ADNP – Activity dependent neuroprotector homeobox in Sus scrofa

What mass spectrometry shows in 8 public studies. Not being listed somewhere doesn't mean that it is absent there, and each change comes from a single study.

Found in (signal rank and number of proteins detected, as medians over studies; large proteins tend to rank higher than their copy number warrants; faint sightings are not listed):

- granulosa cells; no. 1200 of 3700 (2 studies, 1100 to 1400)
- cecum; no. 1400 of 3500 (1 study)
- ileum; no. 1700 of 3300 (1 study)
- liver; no. 2700 of 5600 (1 study)
- pancreas; no. 3200 of 6000 (1 study)
- anterior pituitary cells; no. 3400 of 6400 (1 study)
- pancreatic ductal organoids; no. 3800 of 8300 (1 study)
- right atrium; no. 3100 of 5200 (1 study)
- right ventricle; no. 3000 of 5000 (1 study)
- left atrium; no. 3400 of 5200 (1 study)
- left ventricle; no. 3400 of 5000 (1 study)